WDR46 WD repeat domain 46, Sus scrofa

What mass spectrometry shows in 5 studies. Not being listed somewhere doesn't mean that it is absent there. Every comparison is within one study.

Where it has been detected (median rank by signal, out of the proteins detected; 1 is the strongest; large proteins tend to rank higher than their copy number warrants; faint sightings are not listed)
  granulosa cells  no. 2000 of 3100 (1 study)
  pancreatic ductal organoids  no. 3800 of 8300 (1 study)
  anterior pituitary cells  no. 3500 of 6400 (1 study)
  pancreas  no. 4200 of 6500 (2 studies, 4200 to 4300)